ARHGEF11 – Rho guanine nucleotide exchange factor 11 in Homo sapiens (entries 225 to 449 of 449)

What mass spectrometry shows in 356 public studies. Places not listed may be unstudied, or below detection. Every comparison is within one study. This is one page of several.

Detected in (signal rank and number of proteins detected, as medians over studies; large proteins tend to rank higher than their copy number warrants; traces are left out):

• glioma stem cells [no. 4800 of 7000 (1 study)]
• Flp-In T-REx 293 cells [no. 5300 of 8300 (1 study)]
• lung endothelial cells [no. 5300 of 8500 (1 study)]
• Ewing sarcoma cells [no. 5000 of 7300 (1 study)]
• U-87 MG cells [no. 5000 of 7400 (1 study)]
• gastric cancer cell lines [no. 5000 of 7500 (1 study)]
• PSN1 cells [no. 5500 of 8900 (1 study)]
• 293T cells (Homo sapiens with Severe acute respiratory syndrome coronavirus 2) [no. 5100 of 7600 (1 study)]
• kidney endothelial cells [no. 5400 of 8500 (1 study)]
• cardiac endothelial cells [no. 5400 of 8400 (1 study)]
• SW620 cells [no. 4900 of 7200 (1 study)]
• A431 cells [no. 5300 of 8000 (2 studies, 5100 to 5500)]
• Flp-In 293 cells [no. 5200 of 7700 (1 study)]
• HMC3 cells [no. 5400 of 8200 (1 study)]
• blood outgrowth endothelial cells [no. 5500 of 8300 (1 study)]
• LPS141 cells [no. 5400 of 8200 (1 study)]
• brain endothelial cells [no. 5600 of 8500 (1 study)]
• HEK293 Flp-In cells [no. 5600 of 8400 (1 study)]
• NCI-H1975 cells [no. 5400 of 7900 (1 study)]
• SK-MEL-147 cells [no. 5500 of 8000 (1 study)]
• SW1463 cells [no. 5700 of 8600 (1 study)]
• ovarian tumor [no. 5800 of 8900 (1 study)]
• mammary xenograft tumor (Homo sapiens with Mus musculus) [no. 5700 of 8300 (1 study)]

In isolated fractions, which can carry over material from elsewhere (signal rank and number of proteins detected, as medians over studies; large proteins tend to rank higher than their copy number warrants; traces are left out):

• angular gyrus, sarkosyl-insoluble fraction [no. 620 of 7500 (1 study)]
• cerebral cortex, synaptoneurosomes [no. 790 of 5400 (1 study)]
• HBEC34-KT cells, culture medium [no. 1000 of 5000 (1 study)]
• A549 cells, early endosomes (Homo sapiens with Influenza A virus) [no. 1700 of 7400 (1 study)]
• Huh7 cells, cytoplasm [no. 1600 of 5700 (1 study)]
• A549 cells, late endosomes (Homo sapiens with Influenza A virus) [no. 1900 of 7200 (1 study)]

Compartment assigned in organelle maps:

• cytosol, including cytoskeleton [HCC827 cells, NCI-H322 cells]
• cytosol [SGBS adipocytes, A549 cells]

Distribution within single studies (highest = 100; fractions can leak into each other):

• skin cancer cell lines 100, central nervous system cancer cell lines 72, prostate cancer cell lines 68, thyroid cancer cells 66, down to haematopoietic and lymphoid cancer cell lines 40
• HCC1569 cells 100, HCC1187 cells 72, SK-BR-3 cells 66, HCC1937 cells 63, down to HCC70 cells 52
• foreskin fibroblasts 100, embryoid bodies 64, induced pluripotent stem cells 47
• SK-MEL-3 cells 100, A375 cells 87, G-361 cells 86, SH-4 cells 71, down to SK-MEL-1 cells 41
• Kasumi-2 cells 100, NALM-16 cells 72, SUP-B15 cells 61, COG-LL-319h cells 58, down to Jurkat cells 8
• TT cells 100, COR-L24 cells 42, SU.86.86 cells 15, KYSE-270 cells 13
• SK-N-AS cells 100, CAL-33 cells 72, HEK293T cells 49, Jurkat cells 31
• SK-MEL-2 cells 100, BLM cells 51, NCI-H2030 cells 46, LPS141 cells 36, down to K562 cells 23
• PANC-1 cells 100, MIA PaCa-2 cells 62, AsPC-1 cells 53, SW1990 cells 30, down to Panc 10.05 cells 14
• fractions of HEK293T cells: REEP5-positive ER membrane vesicles 100, microsomes 79, whole 45

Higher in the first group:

• human 22Rv1 prostate cancer cells vs human RWPE-1 benign prostate epithelial cells | 22Rv1 prostate cancer cells vs benign RWPE-1 cells, both in MEM | 2.3× (n=3)
• human ASC/TERT1 adipose-derived mesenchymal stem cells carrying an empty vector | osteogenic induction for 14 days vs growth medium (day 0), mock control cells | 1.6× (n=3)
• human ASC/TERT1 adipose-derived mesenchymal stem cells carrying a control shRNA vector | osteogenic induction for 14 days vs growth medium (day 0), control shRNA cells | 1.7× (n=3)
• primary human brain microvascular endothelial cells expanded in culture | 100 µM paraquat (24 h) vs untreated | 4.3× (n=3)
• 10-week cortical organoids differentiated from human induced pluripotent stem cells vs human induced pluripotent stem cells (UCLiOO017-A-1 line) | cortical organoids (IDMA medium) vs undifferentiated iPSCs | 2.9× (n=3)
• 10-week cortical organoids differentiated from human induced pluripotent stem cells vs human induced pluripotent stem cells (UCLiOO017-A-1 line) | cortical organoids (BrainPhys medium) vs undifferentiated iPSCs | 1.6× (n=3)
• human neural stem cells differentiated in culture for 14 days vs human neural stem cells in culture | 14 days of differentiation (PBS) vs undifferentiated | 1.6× (n=3)
• embryoid bodies differentiated from human hi12 iPSCs vs human hi12 induced pluripotent stem cells | embryoid bodies vs iPSCs | 1.3× (n=3)
• human EW-3 Ewing sarcoma cells with doxycycline-inducible EWSR1-ERG shRNA | doxycycline-induced EWSR1-ERG knockdown vs untreated | 2.2× (n=3)
• human HCC827 lung adenocarcinoma cells | gefitinib-resistant HCC827/GR vs parental HCC827 | 2× (n=3)
• human hiPSC-derived Ngn2-induced neurons vs human hiPSCs | Ngn2-induced neurons (18 days) vs hiPSCs | 7.8× (n=2)
• H9 human embryonic stem cells differentiating into induced neurons by NGN2 induction | day 1 vs day 0 of neuronal differentiation | 2× (n=2)
• H9 human embryonic stem cells differentiating into induced neurons by NGN2 induction | day 2 vs day 0 of neuronal differentiation | 3× (n=2)
• H9 human embryonic stem cells differentiating into induced neurons by NGN2 induction | day 4 vs day 0 of neuronal differentiation | 3.4× (n=2)
• H9 human embryonic stem cells differentiating into induced neurons by NGN2 induction | day 6 vs day 0 of neuronal differentiation | 4× (n=2); this study has 3 more such comparisons
• human iPSC-derived cells carrying doxycycline-inducible NGN2, cultured feeder-free | day 7 of neuronal induction vs undifferentiated iPSCs | 1.8× (n=3)
• human iPSC-derived cells carrying doxycycline-inducible NGN2, cultured feeder-free | day 14 of neuronal induction vs undifferentiated iPSCs | 1.8× (n=3)
• human induced pluripotent stem cells differentiated into keratinocytes in culture | day 17 of differentiation vs day 0 | 1.7× (n=5)
• human NGN3-inducible iPSC-derived neurons (NGN3m line) differentiated in culture | day 5 vs day 0 of doxycycline-induced NGN3 differentiation | 1.8× (n=3)
• human NGN3-inducible iPSC-derived neurons (NGN3m line) differentiated in culture | day 5 vs day 3 of doxycycline-induced NGN3 differentiation | 1.8× (n=3)
• human Ff-I01 iPSCs differentiated into hepatocyte-like cells in 2D culture | day 7 of differentiation vs day 0 iPSCs | 1.5× (n=3)
• human Ff-I01 iPSCs differentiated into hepatocyte-like cells in 2D culture | day 13 of differentiation vs day 0 iPSCs | 1.5× (n=3)
• liver tissue from patients with hepatocellular carcinoma | hepatocellular carcinoma tumor vs adjacent non-tumor tissue | 4× (n=124)
• human LUHMES cells differentiated towards neurons in culture | day 15 of differentiation vs day 0, wild type | 3× (n=3)
• human MCF7 breast cancer cells | long-term estrogen-deprived (LTED) cells in their own estrogen-free medium vs parental cells in normal medium | 1.6× (n=3)
• human MDA-MB-231 breast cancer cells | palbociclib (7 days) vs DMSO, in serum-containing medium | 1.3× (n=2)
• human MDA-MB-231 breast cancer cells | palbociclib (7 days) vs DMSO, serum-free medium for the last 24 h | 1.3× (n=3)
• human MIA PaCa-2 pancreatic cancer cells | hydroxychloroquine vs water control | quantified only in HCQ (n=3)
• human MOLM-14 acute myeloid leukemia cells | 100 nM crenolanib vs DMSO control | 1.4× (n=3)
• human PC3 prostate cancer cells vs human RWPE-1 benign prostate epithelial cells | PC3 prostate cancer cells vs benign RWPE-1 cells, both in MEM | 2.3× (n=3)
• human ReNcell neural stem cells differentiated into neurons | day 3 vs day 0 of neuronal induction, 2D culture | 1.5× (n=2)
• human ReNcell neural stem cells differentiated into neurons | day 8 vs day 0 of neuronal induction, 2D culture | 1.9× (n=2)
• human ReNcell neural stem cells differentiated into neurons | day 18 vs day 0 of neuronal induction, 2D culture | 1.7× (n=2)
• human SEM B-cell acute lymphoblastic leukemia cells carrying an auxin-inducible degron on CTCF | CTCF degradation by IAA (48 h) vs untreated | 1.4× (n=3)
• human SH-SY5Y neuroblastoma cells | retinoic acid (7 days) vs vehicle | quantified only in RA 7 d (n=3)
• human SK-ES-1 Ewing sarcoma cells with doxycycline-inducible EWSR1-FLI1 shRNA | doxycycline-induced EWSR1-FLI1 knockdown vs untreated | 1.6× (n=3)
• human SW620 colorectal adenocarcinoma cells | Pladienolide B (1.5 nM, 48 h) vs untreated | 1.3× (n=3)

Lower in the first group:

• human A375 melanoma cells | CR-1-31-B (10 nM, 36 h) vs DMSO | 1.8× (n=4)
• human A549-ACE2 cells | tubercidin vs DMSO, SARS-CoV infected | 1.6× (n=4)
• brain tissue from human donors | c9+FTLD-TDP vs healthy control | 2.1× (n=10)
• engineered cardiac microtissues from human embryonic stem cell-derived cardiomyocytes and fibroblasts | hESC-macrophage engraftment vs no macrophages, day 3 | 1.8× (n=7)
• esophageal biopsies from humans | Barrett's esophagus vs normal esophagus | 1.7× (n=5)
• induced hepatocytes differentiated from human iPSCs in culture vs human induced pluripotent stem cells | induced hepatocytes vs iPSCs, both control | 1.5× (n=5)
• human induced pluripotent stem cells 201B7 vs human dermal fibroblasts HDF1388 in culture | iPSC 201B7 vs parental dermal fibroblasts | 2.1× (n=3)
• human K029A melanoma cells | chronic BRAF-inhibitor resistant vs parental, both DMSO-treated | 2× (n=3)
• human MCF7 breast cancer cells | tamoxifen-resistant (TAMR) vs parental, both serum-starved and unstimulated | 1.5× (n=3)
• primary human monocyte-derived macrophages differentiated in vitro from blood CD14+ monocytes | M2a (M-CSF, then IL-4 and IL-13) vs M1 (GM-CSF, then LPS and IFN-γ) | quantified only in M1 (n=4)
• formalin-fixed paraffin-embedded testis biopsies from men with azoospermia | Sertoli cell only syndrome vs obstructive azoospermia with normal spermatogenesis | 2.4× (n=9)

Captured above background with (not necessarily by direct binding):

• immunoprecipitates from human HCT116 cells | anti-HUWE1 pull-down vs IgG control, in HUWE1-WT cells | 3.6× (n=3)
• immunoprecipitates from oocyte-like cells differentiated from human H9 embryonic stem cells with BMP4 and BOLL overexpression | anti-BOLL pull-down vs IgG control pull-down | 7.1× (n=2)

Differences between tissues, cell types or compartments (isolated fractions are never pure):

• Homo sapiens | primary adipocytes vs stromal vascular fraction | 3.7× lower (n=7)
• archival FFPE triple-negative breast cancer tissue, laser-microdissected cellular neighborhoods | immune-enriched vs tumor-enriched cellular neighborhood | 1.9× higher (n=4)
• Homo sapiens CD4+ T cells | nucleus vs cytosol, resting cells | 1.9× lower (n=3)
• cortical brain tissue of healthy adult humans | isolated cerebral vessels vs bulk cortical tissue | 3.1× lower (n=4)
• Homo sapiens | fibroblasts vs iPSCs | 2× higher (n=3)
• Homo sapiens | foreskin fibroblasts vs H9 embryonic stem cells | 1.3× higher (n=3)
• Homo sapiens | RKO cells vs iPSCs | 1.5× higher (n=3)

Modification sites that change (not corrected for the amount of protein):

• S1049 phosphorylation (O15085): human RPE-1 retinal pigment epithelial cells | DYRK1A(WT)-SFB overexpression vs parental | 2× lower (n=4)
• S1049 phosphorylation (O15085): human RPE-1 retinal pigment epithelial cells | kinase-dead DYRK1A(K188R)-SFB vs wild-type DYRK1A-SFB overexpression | 1.8× higher (n=4)
• S1155 phosphorylation (O15085): human NCI-H358 lung cancer cells | MRTX1257 (24 h) vs DMSO | 1.4× higher (n=4)
• S1155 phosphorylation (O15085): human retinal pigment epithelial cells | USP7 inhibitor (4 h) vs untreated | 1.4× lower (n=2)
• S1155 phosphorylation (O15085): human retinal pigment epithelial cells | okadaic acid vs untreated | 1.3× lower (n=3)
• S1295 phosphorylation (O15085): human OVCAR-8 ovarian cancer cells | brigatinib (2.5 µM, 24 h) vs untreated | 1.9× lower (n=3)
• S1295 phosphorylation (O15085): human PANC-1 pancreatic carcinoma cells | vvDD-IL2 vaccinia virus infection vs mock | 1.5× higher (n=4)
• S1295 phosphorylation (O15085): differentiated human SGBS adipocytes at day 12 vs human SGBS preadipocytes | differentiated adipocytes (solvent) vs preadipocytes | 2× higher (n=4)
• S1300 phosphorylation (O15085): human PANC-1 pancreatic carcinoma cells | vvDD-IL2 vaccinia virus infection vs mock | 2.5× higher (n=4)
• S14 phosphorylation (O15085): human cardiac myocytes (HCM) in culture | 10% serum (10 min) vs untreated | 1.7× higher (n=4)
• S14 phosphorylation (O15085): human DLD-1 cells | 10% serum (10 min) vs untreated | 41× higher (n=4)
• S14 phosphorylation (O15085): human HaCaT cells | 10% serum (10 min) vs untreated | 26× higher (n=4)
• S14 phosphorylation (O15085): human ML-1 cells | 10% serum (10 min) vs untreated | 5.4× higher (n=4)
• S14 phosphorylation (O15085): human retinal pigment epithelial cells | USP7 inhibitor (4 h) vs untreated | 1.5× higher (n=2)
• S14 phosphorylation (O15085): human retinal pigment epithelial cells | okadaic acid vs untreated | 2× higher (n=3)
• S14 phosphorylation (O15085): human WM239a melanoma cells stably expressing BRAF V600E | trametinib (1 µM, 2 h) vs DMSO | 7.3× lower (n=4)
• S1457 and/or S1458 phosphorylation (O15085): differentiated human SGBS adipocytes at day 12 vs human SGBS preadipocytes | differentiated adipocytes (solvent) vs preadipocytes | 3.1× higher (n=4)
• S1458 phosphorylation (O15085): human 59M ovarian cancer cells | CT45 siRNA vs control siRNA, carboplatin | 2.1× lower (n=4)
• S1458 phosphorylation (O15085): human OE19 oesophageal adenocarcinoma cells | lapatinib (24 h) vs DMSO | 2.1× higher (n=3)
• S1458 phosphorylation (O15085): human retinal pigment epithelial cells | okadaic acid vs untreated | 1.5× lower (n=3)
• S1458 phosphorylation (O15085): human SW-480 colorectal adenocarcinoma cells | LB-100 (4 µM, 12 h) vs untreated | 1.5× lower (n=4)
• S1478 phosphorylation (O15085): human MIA PaCa-2 cells | 10% serum (10 min) vs untreated | 4.4× lower (n=4)
• S1478 phosphorylation (O15085): human ML-1 cells | 10% serum (10 min) vs untreated | 4.7× lower (n=4)
• S1480 phosphorylation (O15085): human RPE1 epithelial cells | DYRK1B-SFB overexpression (doxycycline, 36 h) vs DYRK1B control line | 1.4× higher (n=2)
• S1480 phosphorylation (O15085): differentiated human SGBS adipocytes at day 12 vs human SGBS preadipocytes | differentiated adipocytes (solvent) vs preadipocytes | 1.6× higher (n=4)
• S1480 phosphorylation (O15085): human pluripotent stem cells differentiating into cerebral organoids | 4 days vs 0 min of differentiation | 1.3× higher (n=4)
• S1480 phosphorylation (O15085): human pluripotent stem cells differentiating into cerebral organoids | 8 days vs 0 min of differentiation | 1.5× higher (n=4)
• S150 phosphorylation (O15085): human RPE1 epithelial cells | DYRK1B-SFB overexpression (doxycycline, 36 h) vs DYRK1B control line | 1.5× higher (n=2)
• S150 phosphorylation (O15085): human RPE-1 retinal pigment epithelial cells | DYRK1A(WT)-SFB overexpression vs parental | 1.9× higher (n=4)
• S150 phosphorylation (O15085): human RPE-1 retinal pigment epithelial cells | kinase-dead DYRK1A(K188R)-SFB vs wild-type DYRK1A-SFB overexpression | 2.1× lower (n=4)
• S16 phosphorylation (O15085): human ML-1 cells | 10% serum (10 min) vs untreated | 35× higher (n=4)
• S17 phosphorylation (O15085): human retinal pigment epithelial cells | USP7 inhibitor (4 h) vs untreated | 1.4× higher (n=2)
• S17 phosphorylation (O15085): human retinal pigment epithelial cells | okadaic acid vs untreated | 2.5× higher (n=3)
• S2 phosphorylation (O15085): human PANC-1 pancreatic carcinoma cells | vvDD-IL2 vaccinia virus infection vs mock | 1.3× higher (n=4)
• S232 phosphorylation (O15085): human cardiac myocytes (HCM) in culture | 10% serum (10 min) vs untreated | 9.7× higher (n=4)
• S232 phosphorylation (O15085): human DLD-1 cells | 10% serum (10 min) vs untreated | 8× higher (n=4)
• S232 phosphorylation (O15085): human ML-1 cells | 10% serum (10 min) vs untreated | 11× higher (n=4)
• S242 phosphorylation (O15085): human DLD-1 cells | 10% serum (10 min) vs untreated | 23× lower (n=4)
• S245 phosphorylation (O15085): human HaCaT cells | 10% serum (10 min) vs untreated | 4.5× higher (n=4)
• S245 phosphorylation (O15085): human ML-1 cells | 10% serum (10 min) vs untreated | 2.6× higher (n=4)
• S245 phosphorylation (O15085): human RPE-1 retinal pigment epithelial cells | DYRK1A(WT)-SFB overexpression vs parental | 1.6× higher (n=4)
• S245 phosphorylation (O15085): human RPE-1 retinal pigment epithelial cells | kinase-dead DYRK1A(K188R)-SFB vs wild-type DYRK1A-SFB overexpression | 1.5× lower (n=4)
• S251 phosphorylation (O15085): human 59M ovarian cancer cells | CT45 siRNA vs control siRNA, untreated | 1.5× lower (n=4)
• S251 phosphorylation (O15085): human HCT116 cells | Salmonella infection (30 min) vs uninfected | 1.7× lower (n=3)
• S251 phosphorylation (O15085): human foreskin fibroblast HFF-1 cells | monkeypox virus infection (24 h) vs mock | 1.8× lower (n=5)
• S251 phosphorylation (O15085): human RPE-1 retinal pigment epithelial cells | kinase-dead DYRK1A(K188R)-SFB vs wild-type DYRK1A-SFB overexpression | 1.4× lower (n=4)
• S251 and/or S255 phosphorylation (O15085): differentiated human SGBS adipocytes at day 12 | 2 µM rosiglitazone vs solvent control | 7.2× higher (n=4)
• S251 and/or T254 phosphorylation (O15085): human OVCAR5 ovarian cancer cells | cisplatin for 24 h vs untreated, V5 control cells | 1.8× higher (n=4)
• S251 and/or T254 phosphorylation (O15085): human OVCAR5 ovarian cancer cells | cisplatin for 24 h vs untreated, V5-CT45 cells | 1.9× higher (n=4)
• S255 phosphorylation (O15085): human RPE-1 retinal pigment epithelial cells | kinase-dead DYRK1A(K188R)-SFB vs wild-type DYRK1A-SFB overexpression | 1.3× lower (n=4)
• S255 phosphorylation (O15085): human U251 glioblastoma cells | 10 µM ALGERNON (72 h) vs untreated | 1.6× lower (n=4)
• S271 phosphorylation (O15085): human 59M ovarian cancer cells | CT45 siRNA vs control siRNA, untreated | 1.6× lower (n=4)
• S271 phosphorylation (O15085): human 59M ovarian cancer cells | CT45 siRNA vs control siRNA, carboplatin | 1.9× lower (n=4)
• S271 phosphorylation (O15085): human HaCaT cells | 10% serum (10 min) vs untreated | 1.5× higher (n=4)
• S35 phosphorylation (O15085): human A549 cells | HBSS starvation (1 h) vs fed DMEM | 2.3× higher (n=6)
• S35 phosphorylation (O15085): human RPE1 epithelial cells | DYRK1B-SFB overexpression (doxycycline, 36 h) vs DYRK1B control line | 1.9× lower (n=2)
• S35 phosphorylation (O15085): human RPE-1 retinal pigment epithelial cells | DYRK1A(WT)-SFB overexpression vs parental | 2.1× higher (n=4)
• S35 phosphorylation (O15085): human RPE-1 retinal pigment epithelial cells | kinase-dead DYRK1A(K188R)-SFB vs wild-type DYRK1A-SFB overexpression | 1.5× lower (n=4)
• S545 phosphorylation (O15085): human A549 cells | HBSS starvation (1 h) vs fed DMEM | 5.6× higher (n=6)
• S545 phosphorylation (O15085): human HaCaT cells | 10% serum (10 min) vs untreated | 36× lower (n=4)
• S545 phosphorylation (O15085): human ML-1 cells | 10% serum (10 min) vs untreated | 76× lower (n=4)
• S556 phosphorylation (O15085): human BT-474 cells | 10% serum (10 min) vs untreated | 12× higher (n=4)
• S556 phosphorylation (O15085): human cardiac myocytes (HCM) in culture | 10% serum (10 min) vs untreated | 1.9× higher (n=4)
• S556 phosphorylation (O15085): human DLD-1 cells | 10% serum (10 min) vs untreated | 6.8× higher (n=4)
• S556 phosphorylation (O15085): human HaCaT cells | 10% serum (10 min) vs untreated | 4.4× higher (n=4)
• S556 phosphorylation (O15085): human HepG2 cells | 10% serum (10 min) vs untreated | 2.7× higher (n=4)
• S556 phosphorylation (O15085): human MCF-7 breast cancer cells | FGF4 (1 h) vs untreated | 3.3× higher (n=3)
• S556 phosphorylation (O15085): human MDA-MB-231 breast cancer cells | 500 nM HSND80 (4 h) vs DMSO | 8× lower (n=4)
• S556 phosphorylation (O15085): human MDA-MB-231 breast cancer cells | 500 nM HSND80 (24 h) vs DMSO | 4.8× lower (n=4)
• S556 phosphorylation (O15085): human MIA PaCa-2 cells | 10% serum (10 min) vs untreated | 1.6× higher (n=4)
• S556 phosphorylation (O15085): human ML-1 cells | 10% serum (10 min) vs untreated | 2.5× higher (n=4)
• S556 phosphorylation (O15085): human T24 bladder cancer cells | hypoxia and glucose deprivation vs normoxia and glucose-replete | 2.4× lower (n=3)
• S556 phosphorylation (O15085): human WM239a melanoma cells stably expressing BRAF V600E | trametinib (1 µM, 2 h) vs DMSO | 5.3× lower (n=4)
• S614 phosphorylation (O15085): human HMEC-1 microvascular endothelial cells | calcium ionophore-derived EVs (30 min) vs PBS | 1.6× lower (n=3)
• S633 phosphorylation (O15085): differentiated human SGBS adipocytes at day 12 | 2 µM rosiglitazone vs solvent control | 1.5× higher (n=4)
• S633 phosphorylation (O15085): differentiated human SGBS adipocytes at day 12 vs human SGBS preadipocytes | differentiated adipocytes (solvent) vs preadipocytes | 1.8× higher (n=4)
• S635 phosphorylation (O15085): human HEK293 cells | 14H SGK inhibitor vs DMSO, both with IGF1 | 1.5× higher (n=3)
• S635 phosphorylation (O15085): differentiated human SGBS adipocytes at day 12 | 2 µM rosiglitazone vs solvent control | 1.9× higher (n=4)
• S635 phosphorylation (O15085): differentiated human SGBS adipocytes at day 12 vs human SGBS preadipocytes | differentiated adipocytes (solvent) vs preadipocytes | 2.1× higher (n=4)
• S635 phosphorylation (O15085): human pluripotent stem cells differentiating into cerebral organoids | 4 days vs 0 min of differentiation | 1.9× higher (n=4)
• S635 phosphorylation (O15085): human pluripotent stem cells differentiating into cerebral organoids | 8 days vs 0 min of differentiation | 1.8× higher (n=4)
• S655 phosphorylation (O15085): human HaCaT cells | 10% serum (10 min) vs untreated | 77× higher (n=4)
• S663 phosphorylation (O15085): human HEK293 cells | 14H SGK inhibitor vs DMSO, both with IGF1 | 1.3× lower (n=3)
• S663 phosphorylation (O15085): human OVCAR5 ovarian cancer cells | cisplatin for 24 h vs untreated, V5-CT45 cells | 2× higher (n=4)
• S663 phosphorylation (O15085): human retinal pigment epithelial cells | okadaic acid vs untreated | 2× lower (n=3)
• S663 phosphorylation (O15085): differentiated human SGBS adipocytes at day 12 | 2 µM rosiglitazone vs solvent control | 2.1× higher (n=4)
• S663 phosphorylation (O15085): human SW-480 colorectal adenocarcinoma cells | LB-100 (4 µM, 12 h) vs untreated | 1.5× lower (n=4)
• S851 phosphorylation (O15085): human ML-1 cells | 10% serum (10 min) vs untreated | 2.4× lower (n=4)
• T1462 phosphorylation (O15085): human BT-474 cells | 10% serum (10 min) vs untreated | 2.1× higher (n=4)
• T1462 phosphorylation (O15085): human cardiac myocytes (HCM) in culture | 10% serum (10 min) vs untreated | 4.3× higher (n=4)
• T1462 phosphorylation (O15085): human DLD-1 cells | 10% serum (10 min) vs untreated | 5.7× higher (n=4)
• T1462 phosphorylation (O15085): human HaCaT cells | 10% serum (10 min) vs untreated | 3.9× higher (n=4)
• T1462 phosphorylation (O15085): human HCT116 cells | Salmonella infection (30 min) vs uninfected | 1.7× higher (n=3)
• T1462 phosphorylation (O15085): human HepG2 cells | 10% serum (10 min) vs untreated | 2.1× higher (n=4)
• T1462 phosphorylation (O15085): human foreskin fibroblast HFF-1 cells | monkeypox virus infection (12 h) vs mock | 2.3× higher (n=5)
• T1462 phosphorylation (O15085): human foreskin fibroblast HFF-1 cells | monkeypox virus infection (24 h) vs mock | 2.5× higher (n=5)
• T1462 phosphorylation (O15085): human MIA PaCa-2 cells | 10% serum (10 min) vs untreated | 2.5× higher (n=4)
• T1462 phosphorylation (O15085): human ML-1 cells | 10% serum (10 min) vs untreated | 2.8× higher (n=4)
• T1462 phosphorylation (O15085): human RPE1 epithelial cells | DYRK1B-SFB overexpression (doxycycline, 36 h) vs DYRK1B control line | 1.7× lower (n=2)
• T1462 phosphorylation (O15085): human skin-derived mast cells cultured from skin | SCF (8 min) vs untreated | 2.3× higher (n=3)
• T1462 phosphorylation (O15085): human skin-derived mast cells cultured from skin | SCF (30 min) vs untreated | 4.8× higher (n=3)
• T1462 phosphorylation (O15085): human skin-derived mast cells cultured from foreskin tissue | SCF (8 min) vs untreated | 2.3× higher (n=3)
• T1462 phosphorylation (O15085): human skin-derived mast cells cultured from foreskin tissue | SCF (30 min) vs untreated | 4.8× higher (n=3)
• T254 phosphorylation (O15085): human HCT116 cells | Salmonella infection (30 min) vs uninfected | 1.7× lower (n=3)
• T254 phosphorylation (O15085): human RPE-1 retinal pigment epithelial cells | DYRK1A(WT)-SFB overexpression vs parental | 1.6× higher (n=4)
• T254 phosphorylation (O15085): human RPE-1 retinal pigment epithelial cells | kinase-dead DYRK1A(K188R)-SFB vs wild-type DYRK1A-SFB overexpression | 1.6× lower (n=4)
• T668 phosphorylation (O15085): human cardiac myocytes (HCM) in culture | 10% serum (10 min) vs untreated | 2.9× lower (n=4)
• T668 phosphorylation (O15085): human DLD-1 cells | 10% serum (10 min) vs untreated | 2× lower (n=4)
• T668 phosphorylation (O15085): human HaCaT cells | 10% serum (10 min) vs untreated | 3.4× lower (n=4)
• T668 phosphorylation (O15085): human HEK293 cells | 14H SGK inhibitor vs DMSO, both with IGF1 | 1.8× lower (n=3)
• T668 phosphorylation (O15085): human ML-1 cells | 10% serum (10 min) vs untreated | 1.9× lower (n=4)
• T668 phosphorylation (O15085): human OVCAR5 ovarian cancer cells | cisplatin for 24 h vs untreated, V5 control cells | 1.8× higher (n=4)
• T668 phosphorylation (O15085): human OVCAR5 ovarian cancer cells | cisplatin for 24 h vs untreated, V5-CT45 cells | 2.2× higher (n=4)
• T668 phosphorylation (O15085): human retinal pigment epithelial cells | okadaic acid vs untreated | 1.5× lower (n=3)
• T668 phosphorylation (O15085): human RPE-1 retinal pigment epithelial cells | DYRK1A(WT)-SFB overexpression vs parental | 1.3× higher (n=4)
• T668 phosphorylation (O15085): human RPE-1 retinal pigment epithelial cells | kinase-dead DYRK1A(K188R)-SFB vs wild-type DYRK1A-SFB overexpression | 1.3× lower (n=4)
• T668 phosphorylation (O15085): human SW-480 colorectal adenocarcinoma cells | LB-100 (4 µM, 12 h) vs untreated | 2.3× lower (n=4)
• T672 phosphorylation (O15085): human cardiac myocytes (HCM) in culture | 10% serum (10 min) vs untreated | 2.9× lower (n=4)
• T672 phosphorylation (O15085): human DLD-1 cells | 10% serum (10 min) vs untreated | 2× lower (n=4)
• T672 phosphorylation (O15085): human HEK293 cells | 14H SGK inhibitor vs DMSO, both with IGF1 | 2× lower (n=3)
• T672 phosphorylation (O15085): human MIA PaCa-2 cells | 10% serum (10 min) vs untreated | 2.6× lower (n=4)
• T672 phosphorylation (O15085): human OVCAR5 ovarian cancer cells | cisplatin for 24 h vs untreated, V5-CT45 cells | 2× higher (n=4)
• T672 phosphorylation (O15085): human PANC-1 pancreatic carcinoma cells | vvDD-IL2 vaccinia virus infection vs mock | 1.5× higher (n=4)
• T672 phosphorylation (O15085): differentiated human SGBS adipocytes at day 12 | 2 µM rosiglitazone vs solvent control | 1.9× higher (n=4)
• T672 phosphorylation (O15085): human SH-SY5Y neuroblastoma cells, serum-starved for 4 h | insulin (10 nM, 15 min) vs unstimulated | 1.6× lower (n=5)
• T672 phosphorylation (O15085): human SH-SY5Y neuroblastoma cells, serum-starved for 4 h | IGF-1 (10 nM, 15 min) vs unstimulated | 1.7× lower (n=6)
• T672 phosphorylation (O15085): human SH-SY5Y neuroblastoma cells, serum-starved for 4 h | 1Ins analog (10 nM, 15 min) vs unstimulated | 1.8× lower (n=6)